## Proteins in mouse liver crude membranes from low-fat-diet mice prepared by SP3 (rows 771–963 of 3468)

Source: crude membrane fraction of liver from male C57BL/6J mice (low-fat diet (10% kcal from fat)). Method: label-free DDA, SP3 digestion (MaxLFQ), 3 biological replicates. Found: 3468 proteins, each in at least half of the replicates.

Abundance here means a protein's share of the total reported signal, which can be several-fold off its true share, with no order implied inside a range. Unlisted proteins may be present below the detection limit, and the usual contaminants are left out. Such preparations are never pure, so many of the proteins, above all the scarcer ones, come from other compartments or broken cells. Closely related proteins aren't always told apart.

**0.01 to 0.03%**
Aadat (Kynurenine/alpha-aminoadipate aminotransferase, mitochondrial): annotated in: mitochondrion; Aars1 (Alanine--tRNA ligase, cytoplasmic): annotated in: cytoplasm and nucleus; Acbd5 (Acyl-CoA-binding domain-containing protein 5): annotated in: peroxisome; Acss2 (Acetyl-coenzyme A synthetase, cytoplasmic): annotated in: cytoplasm and cytosol; Actn1 (Alpha-actinin-1): annotated in: cytoplasm and cytoskeleton; Actr2 (Actin-related protein 2): annotated in: cytoplasm and cytoskeleton; Actr3 (Actin-related protein 3): annotated in: cytoplasm and cytoskeleton; Acy3 (N-acyl-aromatic-L-amino acid amidohydrolase (carboxylate-forming)): annotated in: apical cell membrane and cytoplasm; Agpat2 (1-acyl-sn-glycerol-3-phosphate acyltransferase beta): annotated in: endoplasmic reticulum; Ahsg (Alpha-2-HS-glycoprotein): annotated in: secreted; Aimp2 (Aminoacyl tRNA synthase complex-interacting multifunctional protein 2): annotated in: cytoplasm and cytosol; Ak4 (Adenylate kinase 4, mitochondrial): annotated in: mitochondrion; Aldh16a1 (Aldehyde dehydrogenase family 16 member A1); Anp32a (Acidic leucine-rich nuclear phosphoprotein 32 family member A): annotated in: nucleus and cytoplasm; Anpep (Aminopeptidase N): annotated in: cell membrane; Anxa4 (Annexin A4): annotated in: zymogen granule membrane; Anxa7 (Annexin A7); Apoc3 (Apolipoprotein C-III): annotated in: secreted; Atl3 (Atlastin-3): annotated in: endoplasmic reticulum; Atp11c (Phospholipid-transporting ATPase 11C): annotated in: cell membrane and endoplasmic reticulum; B2m (Beta-2-microglobulin): annotated in: secreted; Bbox1 (Gamma-butyrobetaine dioxygenase): annotated in: cytoplasm; Bpnt1 (3'(2'),5'-bisphosphate nucleotidase 1); Btd (Biotinidase): annotated in: secreted and extracellular space; Cap1 (Adenylyl cyclase-associated protein 1): annotated in: cell membrane; Capzb (F-actin-capping protein subunit beta): annotated in: cytoplasm and cytoskeleton; Cbr4 (3-oxoacyl-[acyl-carrier-protein] reductase): annotated in: mitochondrion.
Cd36 (Platelet glycoprotein 4): annotated in: cell membrane and apical cell membrane; Cdc73 (Parafibromin): annotated in: nucleus; Cers2 (Ceramide synthase 2): annotated in: endoplasmic reticulum; Chchd3 (MICOS complex subunit Mic19): annotated in: mitochondrion and cytoplasm; Clybl (Citramalyl-CoA lyase, mitochondrial): annotated in: mitochondrion; Cmpk1 (UMP-CMP kinase): annotated in: nucleus and cytoplasm; Cndp2 (Cytosolic non-specific dipeptidase): annotated in: cytoplasm; Copa (Coatomer subunit alpha): annotated in: cytoplasm and Golgi; Copb2 (Coatomer subunit beta'): annotated in: cytoplasm and cytosol; Copg1 (Coatomer subunit gamma-1): annotated in: cytoplasm and cytosol; Cox6a1 (Cytochrome c oxidase subunit 6A1, mitochondrial): annotated in: mitochondrion; Cox7c (Cytochrome c oxidase subunit 7C, mitochondrial): annotated in: mitochondrion; Creg1 (Protein CREG1): annotated in: secreted; Cstb (Cystatin-B): annotated in: cytoplasm; Ctsh (Pro-cathepsin H): annotated in: lysosome; Ctsz (Cathepsin Z): annotated in: lysosome; Cyp1a2 (Cytochrome P450 1A2): annotated in: endoplasmic reticulum and microsome membrane; Cyp2c40 (Cytochrome P450 2C40): annotated in: endoplasmic reticulum and microsome membrane; Dad1 (Dolichyl-diphosphooligosaccharide--protein glycosyltransferase subunit DAD1): annotated in: endoplasmic reticulum; Ddb1 (DNA damage-binding protein 1): annotated in: cytoplasm and nucleus; Ddx5 (Probable ATP-dependent RNA helicase DDX5): annotated in: nucleus and nucleolus; Derl2 (Derlin-2): annotated in: endoplasmic reticulum; Eif2s3x (Eukaryotic translation initiation factor 2 subunit 3, X-linked): annotated in: cytoplasm and cytosol; Eif4a2 (Eukaryotic initiation factor 4A-II); Eif4a3 (Eukaryotic initiation factor 4A-III): annotated in: nucleus and cytoplasm; Erp44 (Endoplasmic reticulum resident protein 44): annotated in: endoplasmic reticulum; Fabp4 (Fatty acid-binding protein, adipocyte): annotated in: cytoplasm and nucleus.
Fads1 (Acyl-CoA (8-3)-desaturase): annotated in: endoplasmic reticulum and mitochondrion; Fads2 (Acyl-CoA 6-desaturase): annotated in: endoplasmic reticulum; Farsb (Phenylalanine--tRNA ligase beta subunit): annotated in: cytoplasm; Fech (Ferrochelatase, mitochondrial): annotated in: mitochondrion; Fggy (FGGY carbohydrate kinase domain-containing protein); G6pc1 (Glucose-6-phosphatase catalytic subunit 1): annotated in: endoplasmic reticulum; Galt (Galactose-1-phosphate uridylyltransferase); Gamt (Guanidinoacetate N-methyltransferase): annotated in: cell projection and microvillus; Gchfr (GTP cyclohydrolase 1 feedback regulatory protein): annotated in: nucleus and cytoplasm; Gclm (Glutamate--cysteine ligase regulatory subunit); Gimap4 (GTPase IMAP family member 4): annotated in: cytoplasm and cytosol; Gldc (Glycine dehydrogenase (decarboxylating), mitochondrial): annotated in: mitochondrion; Glod4 (Glyoxalase domain-containing protein 4): annotated in: mitochondrion; Gls2 (Glutaminase liver isoform, mitochondrial): annotated in: mitochondrion; Glyctk (Glycerate kinase): annotated in: cytoplasm; Gm4952 (Glycine N-acyltransferase-like protein): annotated in: mitochondrion; Gnb2 (Guanine nucleotide-binding protein G(I)/G(S)/G(T) subunit beta-2): annotated in: cytoplasm and perinuclear region; Gpt2 (Alanine aminotransferase 2); Grpel1 (GrpE protein homolog 1, mitochondrial): annotated in: mitochondrion; Gsr (Glutathione reductase, mitochondrial): annotated in: mitochondrion and cytoplasm; Gss (Glutathione synthetase); Gstt3 (Glutathione S-transferase theta-3): annotated in: cytoplasm; H2-K1 (H-2 class I histocompatibility antigen, K-B alpha chain): annotated in: membrane; H6pd (GDH/6PGL endoplasmic bifunctional protein): annotated in: endoplasmic reticulum; Hacd2 (Very-long-chain (3R)-3-hydroxyacyl-CoA dehydratase 2): annotated in: endoplasmic reticulum; Hnrnpc (Heterogeneous nuclear ribonucleoproteins C1/C2): annotated in: nucleus; Hnrnpf (Heterogeneous nuclear ribonucleoprotein F): annotated in: nucleus and nucleoplasm.
Hnrnph2 (Heterogeneous nuclear ribonucleoprotein H2): annotated in: nucleus and nucleoplasm; Hpx (Hemopexin): annotated in: secreted; Hsd17b2 (Estradiol 17-beta-dehydrogenase 2): annotated in: endoplasmic reticulum; Hsd17b6 (17-beta-hydroxysteroid dehydrogenase type 6): annotated in: microsome membrane and early endosome membrane; Hsd3b5 (NADPH-dependent 3-keto-steroid reductase Hsd3b5): annotated in: endoplasmic reticulum and mitochondrion; Hspa4 (Heat shock 70 kDa protein 4): annotated in: cytoplasm; Idh3a (Isocitrate dehydrogenase [NAD] subunit alpha, mitochondrial): annotated in: mitochondrion; Isoc1 (Isochorismatase domain-containing protein 1); Itgb1 (Integrin beta-1): annotated in: cell membrane and cell projection; Kars1 (Lysine--tRNA ligase): annotated in: cytoplasm and cytosol; Lactb (Serine beta-lactamase-like protein LACTB, mitochondrial): annotated in: mitochondrion; Letm1 (Mitochondrial proton/calcium exchanger protein): annotated in: mitochondrion; Lmna (Prelamin-A/C): annotated in: nucleus and nucleoplasm; Masp2 (Mannan-binding lectin serine protease 2): annotated in: secreted; Mccc2 (Methylcrotonoyl-CoA carboxylase beta chain, mitochondrial): annotated in: mitochondrion; Mlec (Malectin): annotated in: endoplasmic reticulum; Mmut (Methylmalonyl-CoA mutase, mitochondrial): annotated in: mitochondrion and cytoplasm; Mocs3 (Adenylyltransferase and sulfurtransferase MOCS3): annotated in: cytoplasm and cytosol; Mogs (Mannosyl-oligosaccharide glucosidase): annotated in: endoplasmic reticulum; Mpi (Mannose-6-phosphate isomerase): annotated in: cytoplasm; Mpst (3-mercaptopyruvate sulfurtransferase): annotated in: cytoplasm and mitochondrion; Mtnd5 (NADH-ubiquinone oxidoreductase chain 5): annotated in: mitochondrion; Mup3 (Major urinary protein 3): annotated in: secreted; Mvp (Major vault protein): annotated in: cytoplasm and nucleus; Naprt (Nicotinate phosphoribosyltransferase): annotated in: cytoplasm and cytosol; Naxe (NAD(P)H-hydrate epimerase): annotated in: mitochondrion and secreted; Ncl (Nucleolin): annotated in: nucleus and nucleolus.
Ndufa11 (NADH dehydrogenase [ubiquinone] 1 alpha subcomplex subunit 11): annotated in: mitochondrion; Ndufa5 (NADH dehydrogenase [ubiquinone] 1 alpha subcomplex subunit 5): annotated in: mitochondrion; Ndufb1 (NADH dehydrogenase [ubiquinone] 1 beta subcomplex subunit 1): annotated in: mitochondrion; Ndufb2 (NADH dehydrogenase [ubiquinone] 1 beta subcomplex subunit 2, mitochondrial): annotated in: mitochondrion; Ndufb6 (NADH dehydrogenase [ubiquinone] 1 beta subcomplex subunit 6): annotated in: mitochondrion; Ndufs6 (NADH dehydrogenase [ubiquinone] iron-sulfur protein 6, mitochondrial): annotated in: mitochondrion; Nipsnap3b (Protein NipSnap homolog 3B): annotated in: cytoplasm and cytosol; Nomo1 (BOS complex subunit NOMO1): annotated in: endoplasmic reticulum; Nudt12 (NAD-capped RNA hydrolase NUDT12): annotated in: cytoplasm and peroxisome; Nudt14 (Uridine diphosphate glucose pyrophosphatase NUDT14): annotated in: cytoplasm; Oplah (5-oxoprolinase): annotated in: cytoplasm and cytosol; P01864 (Ig gamma-2A chain C region secreted form): annotated in: secreted; Paqr9 (Membrane progesterone receptor epsilon): annotated in: cell membrane; Pcbp2 (Poly(rC)-binding protein 2): annotated in: nucleus and cytoplasm; Pgls (6-phosphogluconolactonase): annotated in: cytoplasm; Phka2 (Phosphorylase b kinase regulatory subunit alpha, liver isoform): annotated in: cell membrane; Plec (Plectin): annotated in: cytoplasm and cytoskeleton; Pnpo (Pyridoxine-5'-phosphate oxidase); Ppp2r1a (Serine/threonine-protein phosphatase 2A 65 kDa regulatory subunit A alpha isoform): annotated in: cytoplasm and nucleus; Prkcsh (Glucosidase 2 subunit beta): annotated in: endoplasmic reticulum; Prpsap1 (Phosphoribosyl pyrophosphate synthase-associated protein 1); Psmb8 (Proteasome subunit beta type-8): annotated in: cytoplasm and nucleus; Psmd12 (26S proteasome non-ATPase regulatory subunit 12); Psmd6 (26S proteasome non-ATPase regulatory subunit 6); Psmd8 (26S proteasome non-ATPase regulatory subunit 8); Pter (N-acetyltaurine hydrolase): annotated in: cytoplasm and cytosol; Ptges3 (Prostaglandin E synthase 3): annotated in: cytoplasm.
Ptgr3 (Prostaglandin reductase-3): annotated in: peroxisome; Ptma (Prothymosin alpha): annotated in: nucleus; Rab10 (Ras-related protein Rab-10): annotated in: cytoplasmic vesicle membrane and Golgi; Rab14 (Ras-related protein Rab-14): annotated in: recycling endosome and early endosome membrane; Rab18 (Ras-related protein Rab-18): annotated in: endoplasmic reticulum and Golgi; Rab7a (Ras-related protein Rab-7a): annotated in: cytoplasmic vesicle and phagosome membrane; Rap1a (Ras-related protein Rap-1A): annotated in: cell membrane and cell junction; Rap1b (Ras-related protein Rap-1b): annotated in: cell membrane and cytoplasm; Rasip1 (Ras-interacting protein 1): annotated in: cytoplasm and perinuclear region; Rdh11 (Retinol dehydrogenase 11): annotated in: endoplasmic reticulum; Rmdn1 (Regulator of microtubule dynamics protein 1): annotated in: cytoplasm and cytoskeleton; Rmdn3 (Regulator of microtubule dynamics protein 3): annotated in: mitochondrion and cytoplasm; Rpl32-ps (Putative large ribosomal subunit protein eL32'); Rpl38 (Large ribosomal subunit protein eL38): annotated in: cytoplasm; Rps24 (Small ribosomal subunit protein eS24): annotated in: cytoplasm and nucleus; Rps27l (Small ribosomal subunit protein eS27-like); Sacm1l (Phosphatidylinositol-3-phosphatase SAC1): annotated in: endoplasmic reticulum and Golgi; Samm50 (Sorting and assembly machinery component 50 homolog): annotated in: mitochondrion and cytoplasm; Sdhc (Succinate dehydrogenase cytochrome b560 subunit, mitochondrial): annotated in: mitochondrion; Sec22b (Vesicle-trafficking protein SEC22b): annotated in: endoplasmic reticulum and Golgi; Sec61b (Protein transport protein Sec61 subunit beta): annotated in: endoplasmic reticulum; Sec61g (Protein transport protein Sec61 subunit gamma): annotated in: endoplasmic reticulum; Serbp1 (SERPINE1 mRNA-binding protein 1): annotated in: cytoplasm and nucleus; Serpina1a (Alpha-1-antitrypsin 1-1): annotated in: secreted; Slc16a1 (Monocarboxylate transporter 1): annotated in: cell membrane and basolateral cell membrane; Slc25a4 (ADP/ATP translocase 1): annotated in: mitochondrion and membrane; Slc38a3 (Sodium-coupled neutral amino acid transporter 3): annotated in: cell membrane and basolateral cell membrane.
Spcs1 (Signal peptidase complex subunit 1): annotated in: endoplasmic reticulum; Ssr3 (Translocon-associated protein subunit gamma): annotated in: endoplasmic reticulum; St13 (Hsc70-interacting protein): annotated in: cytoplasm; Stom (Stomatin): annotated in: cell membrane and cytoplasm; Stt3a (Dolichyl-diphosphooligosaccharide--protein glycosyltransferase subunit STT3A): annotated in: endoplasmic reticulum; Surf4 (Surfeit locus protein 4): annotated in: endoplasmic reticulum and Golgi; Syncrip (Heterogeneous nuclear ribonucleoprotein Q): annotated in: nucleus and nucleoplasm; Tars1 (Threonine--tRNA ligase 1, cytoplasmic): annotated in: cytoplasm; Tdo2 (Tryptophan 2,3-dioxygenase); Thnsl2 (Threonine synthase-like 2); Tmem126a (Transmembrane protein 126A): annotated in: mitochondrion; Tmem14c (Transmembrane protein 14C): annotated in: mitochondrion; Tmem19 (Transmembrane protein 19): annotated in: membrane; Tmem256 (Transmembrane protein 256): annotated in: membrane; Tmem30a (Cell cycle control protein 50A): annotated in: membrane and cell membrane; Tomm22 (Mitochondrial import receptor subunit TOM22 homolog): annotated in: mitochondrion; Tpm3 (Tropomyosin alpha-3 chain): annotated in: cytoplasm and cytoskeleton; Tpp2 (Tripeptidyl-peptidase 2): annotated in: cytoplasm and nucleus; Trap1 (Heat shock protein 75 kDa, mitochondrial): annotated in: mitochondrion; Ttc36 (Tetratricopeptide repeat protein 36); Ttc38 (Tetratricopeptide repeat protein 38); Ttn (Titin): annotated in: cytoplasm and nucleus; Tubb5 (Tubulin beta-5 chain): annotated in: cytoplasm and cytoskeleton; Txndc5 (Thioredoxin domain-containing protein 5): annotated in: endoplasmic reticulum; Ube2l3 (Ubiquitin-conjugating enzyme E2 L3): annotated in: nucleus and cytoplasm; Ube2n (Ubiquitin-conjugating enzyme E2 N): annotated in: nucleus and cytoplasm; Upb1 (Beta-ureidopropionase): annotated in: cytoplasm.
Wdr1 (WD repeat-containing protein 1): annotated in: cytoplasm and cytoskeleton; Xdh (Xanthine dehydrogenase/oxidase): annotated in: cytoplasm and peroxisome; Ywhab (14-3-3 protein beta/alpha): annotated in: cytoplasm and melanosome; Ywhaq (14-3-3 protein theta): annotated in: cytoplasm.